rpa2, Probable DNA-directed RNA polymerase I subunit RPA2 in Schizosaccharomyces pombe

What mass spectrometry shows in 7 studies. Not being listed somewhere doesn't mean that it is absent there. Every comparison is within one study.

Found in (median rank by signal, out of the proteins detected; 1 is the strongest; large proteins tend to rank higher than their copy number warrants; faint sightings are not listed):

- cultured cells: no. 720 of 2400 (4 studies, 480 to 1100)

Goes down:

- Schizosaccharomyces pombe whole-cell lysates; phosphate-free medium for 4 h vs before starvation: 1.6x
- Schizosaccharomyces pombe whole-cell lysates; phosphate-free medium for 8 h vs before starvation: 2.3x
- Schizosaccharomyces pombe whole-cell lysates; phosphate-free medium for 12 h vs before starvation: 2.4x
- Schizosaccharomyces pombe whole-cell lysates; phosphate-free medium for 24 h vs before starvation: 2.6x
- culture medium of Schizosaccharomyces pombe cells grown in defined synthetic medium for 12 h; phosphate starvation for 12 h vs phosphate-replete medium: 1.9x (n=3)

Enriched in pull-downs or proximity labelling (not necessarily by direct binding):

- anti-GFP pull-downs from fission yeast cells; Hap2-GFP pull-down vs untagged control: 2.9x (n=3)